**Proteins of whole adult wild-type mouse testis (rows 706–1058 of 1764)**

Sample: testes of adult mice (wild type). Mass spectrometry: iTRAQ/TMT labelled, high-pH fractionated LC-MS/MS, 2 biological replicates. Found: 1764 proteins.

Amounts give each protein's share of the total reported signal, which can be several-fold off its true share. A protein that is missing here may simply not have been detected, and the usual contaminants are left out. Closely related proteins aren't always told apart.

706. Yars1	0.021%
707. Saxo1	0.021%
708. Cfap206	0.021%
709. Htatip2	0.021%
710. Eif5b	0.021%
711. Dnaja4	0.021%
712. Cfap77	0.021%
713. Ak8	0.021%
714. Banf2	0.021%
715. Abat	0.02%
716. Top1	0.02%
717. Git1	0.02%
718. Mccc2	0.02%
719. Sort1	0.02%
720. Hnrnpdl	0.02%
721. U2af2	0.02%
722. Gdpd1	0.02%
723. Macroh2a2	0.02%
724. Gart	0.02%
725. Tmx1	0.02%
726. Srprb	0.02%
727. Snrpd2	0.02%
728. Ribc1	0.02%
729. Sfxn1	0.02%
730. Ftl1	0.02%
731. Cdc37	0.02%
732. Pgd	0.02%
733. Asl	0.02%
734. Cnot1	0.019%
735. Dut	0.019%
736. Actl7a	0.019%
737. Dynlt2	0.019%
738. Wdr19	0.019%
739. Iqcf5	0.019%
740. Nup54	0.019%
741. Rsph3b	0.019%
742. Rpl30	0.019%
743. Suclg2	0.019%
744. Tsn	0.019%
745. Acad12	0.019%
746. Itgb1	0.019%
747. Got1	0.019%
748. G3bp2	0.019%
749. Ftmt	0.019%
750. Golga4	0.019%
751. Spem3	0.019%
752. Psma2	0.019%
753. Gfpt1	0.018%
754. Rps27	0.018%
755. Sh3bgrl3	0.018%
756. Cnpy3	0.018%
757. Ranbp2	0.018%
758. Hexb	0.018%
759. Ccdc27	0.018%
760. Zpbp2	0.018%
761. Ggh	0.018%
762. Blmh	0.018%
763. Dmac2l	0.018%
764. Cryz	0.018%
765. Ints7	0.018%
766. Stoml2	0.018%
767. Agpat3	0.018%
768. Atp5mf	0.018%
769. Fdxr	0.018%
770. Prss50	0.018%
771. Atxn10	0.018%
772. Me2	0.018%
773. Pcyox1	0.018%
774. Npl	0.018%
775. Ptchd3	0.018%
776. Dpysl2	0.018%
777. Ubxn11	0.018%
778. Aldh7a1	0.018%
779. Dpt	0.017%
780. Ilk	0.017%
781. Hook1	0.017%
782. Mrpl41	0.017%
783. Pmpca	0.017%
784. Dtymk	0.017%
785. Cpq	0.017%
786. Bcap29	0.017%
787. Cyp51a1	0.017%
788. Mns1	0.017%
789. Spata31d1b	0.017%
790. Ecpas	0.017%
791. Osbp	0.017%
792. Hdac1	0.017%
793. Vps28	0.017%
794. Bpnt2	0.017%
795. Lss	0.017%
796. Prps1l3	0.017%
797. Adam6a	0.017%
798. Arpc4	0.017%
799. Atp1b3	0.017%
800. Phpt1	0.017%
801. Tmpo	0.016%
802. Esyt1	0.016%
803. Nln	0.016%
804. Hdlbp	0.016%
805. Psmd13	0.016%
806. Ctnnb1	0.016%
807. Rpl38	0.016%
808. Armc3	0.016%
809. Pdcl2	0.016%
810. Puf60	0.016%
811. Ebp	0.016%
812. Ddah2	0.016%
813. Ccdc90b	0.016%
814. Acsl3	0.016%
815. Ndufaf2	0.016%
816. Bclaf1	0.016%
817. Scfd1	0.016%
818. Ncln	0.016%
819. Mtx2	0.016%
820. Rsph6a	0.016%
821. Hacd3	0.016%
822. Ndufv2	0.016%
823. Oplah	0.016%
824. Ddx46	0.016%
825. Kpna3	0.016%
826. Rbp1	0.016%
827. Fkbp5	0.016%
828. Grhpr	0.016%
829. Stk33	0.016%
830. Hsdl2	0.015%
831. Nup37	0.015%
832. Wdr1	0.015%
833. Tbl2	0.015%
834. Gphn	0.015%
835. Allc	0.015%
836. Dnajb13	0.015%
837. Mylk	0.015%
838. Tomm70	0.015%
839. Cdk5	0.015%
840. Acaca	0.015%
841. Snrpd1	0.015%
842. Dpy19l2	0.015%
843. Adh1	0.015%
844. Ndufb4	0.015%
845. Hspa1a	0.015%
846. Prdx6b	0.015%
847. Cfap53	0.015%
848. Rpl29	0.015%
849. Alpl	0.015%
850. Mtdh	0.015%
851. Rps15	0.015%
852. Abcf1	0.015%
853. Ccdc183	0.015%
854. Sdf2l1	0.015%
855. Atp6ap2	0.015%
856. Spam1	0.015%
857. Uba3	0.015%
858. Psmd12	0.015%
859. Nup160	0.015%
860. Spmip8	0.015%
861. Mcat	0.015%
862. Ahsa1	0.014%
863. Maob	0.014%
864. Capza1	0.014%
865. Uqcrh	0.014%
866. Mtpn	0.014%
867. Vps26a	0.014%
868. Hacd2	0.014%
869. Acbd3	0.014%
870. Kif9	0.014%
871. Pdpr	0.014%
872. Ndufb11	0.014%
873. Cstf3	0.014%
874. Ranbp17	0.014%
875. Snu13	0.014%
876. Marcksl1	0.014%
877. Cfap70	0.014%
878. Blvrb	0.014%
879. Prss46	0.014%
880. Czib	0.014%
881. Ufl1	0.014%
882. Chid1	0.014%
883. Ranbp3	0.014%
884. Pon3	0.014%
885. Rnpep	0.014%
886. Metap2	0.014%
887. Itpa	0.014%
888. Ciapin1	0.014%
889. Ndufb8	0.014%
890. Nop56	0.014%
891. Vwa8	0.014%
892. Tuba8	0.014%
893. Tssk2	0.014%
894. Zmpste24	0.014%
895. Tomm22	0.014%
896. Septin9	0.014%
897. Uchl3	0.014%
898. Cimip2c	0.014%
899. Eps15l1	0.014%
900. Erap1	0.014%
901. Tcerg1	0.013%
902. Gyg1	0.013%
903. Pgls	0.013%
904. Psmd5	0.013%
905. Cdc42bpb	0.013%
906. Msn	0.013%
907. Sco1	0.013%
908. Nans	0.013%
909. Cops8	0.013%
910. Cul3	0.013%
911. Yif1b	0.013%
912. Ube3a	0.013%
913. Hmgcl	0.013%
914. Gpt2	0.013%
915. Golga5	0.013%
916. Isca1	0.013%
917. Emd	0.013%
918. Eef1e1	0.013%
919. Pgam5	0.013%
920. Arl2	0.013%
921. Marcks	0.013%
922. Ociad1	0.013%
923. Tjp1	0.013%
924. Gsk3a	0.013%
925. Abhd10	0.013%
926. Naxd	0.013%
927. Uba2	0.013%
928. Lpp	0.013%
929. Slc2a5	0.013%
930. Slc25a24	0.013%
931. Rpl9-ps6	0.013%
932. Nid1	0.013%
933. Pfas	0.013%
934. Mogs	0.013%
935. Msto1	0.013%
936. Parva	0.013%
937. Erlin1	0.013%
938. Sec24c	0.013%
939. Twf1	0.013%
940. Ttll12	0.013%
941. Ndufc2	0.013%
942. Ces1c	0.013%
943. Gps1	0.013%
944. Atp6v1e1	0.013%
945. Psmd14	0.013%
946. Wdr64	0.013%
947. Mroh2b	0.013%
948. C2cd6	0.013%
949. Ndufa5	0.013%
950. Lypd10	0.013%
951. Morn5	0.013%
952. Mrpl12	0.013%
953. Pfkl	0.012%
954. Ms4a14	0.012%
955. Arl8b	0.012%
956. Acss1	0.012%
957. Kyat1	0.012%
958. Sec63	0.012%
959. Tex29	0.012%
960. Cfap44	0.012%
961. Serpina1e	0.012%
962. Gstt3	0.012%
963. Ubac2	0.012%
964. Slc9b1	0.012%
965. Atic	0.012%
966. Sdf4	0.012%
967. Prss39	0.012%
968. Timm50	0.012%
969. Timm13	0.012%
970. Sgta	0.012%
971. Acsbg2	0.012%
972. Ubqln1	0.012%
973. Ifitm3	0.012%
974. Atp13a1	0.012%
975. Dpm1	0.012%
976. Bri3bp	0.012%
977. Man2a1	0.012%
978. Trim69	0.012%
979. Bag5	0.012%
980. Drg1	0.012%
981. Fkbp3	0.012%
982. Srp54	0.012%
983. Aldh5a1	0.012%
984. Tusc3	0.012%
985. Spata33	0.012%
986. Fndc8	0.012%, seen in 1 of 2
987. Iqgap1	0.012%
988. Ndufs5	0.012%
989. Pgrmc2	0.012%
990. Atox1	0.012%
991. Hdhd5	0.012%
992. Bpi	0.012%
993. Glipr1l1	0.011%
994. Echdc3	0.011%
995. Pabpn1	0.011%
996. Entpd2	0.011%
997. Tnpo1	0.011%
998. Raly	0.011%
999. H2al1e	0.011%
1000. Efhb	0.011%
1001. S100a6	0.011%
1002. Fam162a	0.011%
1003. Lbr	0.011%
1004. Rps21	0.011%
1005. Mapk1	0.011%
1006. Ubxn6	0.011%
1007. Ppme1	0.011%
1008. Serpina1b	0.011%
1009. Dydc1	0.011%
1010. Hprt1	0.011%
1011. Lrrc23	0.011%
1012. Surf4	0.011%
1013. Psme1	0.011%
1014. Septin12	0.011%
1015. G6pd2	0.011%
1016. Hdgfl2	0.011%, seen in 1 of 2
1017. Nup214	0.011%
1018. Prps2	0.011%
1019. Hdac6	0.011%
1020. Vma21	0.011%
1021. Abcf2	0.01%
1022. Adam1b	0.01%
1023. Nup35	0.01%
1024. Dnah10	0.01%
1025. H6pd	0.01%
1026. Vapb	0.01%
1027. Hnrnpf	0.01%
1028. Sf3a3	0.01%
1029. Stat3	0.01%
1030. Rae1	0.01%
1031. Ppp2cb	0.01%
1032. Srp68	0.01%
1033. Nme5	0.01%
1034. Pura	0.01%
1035. Fyttd1	0.01%
1036. Atp6v0d1	0.01%
1037. Prxl2a	0.01%
1038. Cstb	0.01%
1039. Trnt1	0.01%
1040. Faf2	0.0099%
1041. Cmpk1	0.0099%
1042. Arpc2	0.0099%
1043. Tmf1	0.0099%
1044. Emc7	0.0099%
1045. Prcp	0.0098%, seen in 1 of 2
1046. Spag16	0.0098%
1047. Lnpk	0.0098%
1048. Fkbp8	0.0098%
1049. Dnai2	0.0098%
1050. Lsm2	0.0097%
1051. Fundc2	0.0097%
1052. Slc25a35	0.0097%
1053. Ndufa3	0.0096%
1054. Spata32	0.0096%
1055. Top2b	0.0096%
1056. Eea1	0.0096%
1057. Ace3	0.0096%
1058. Nsun4	0.0095%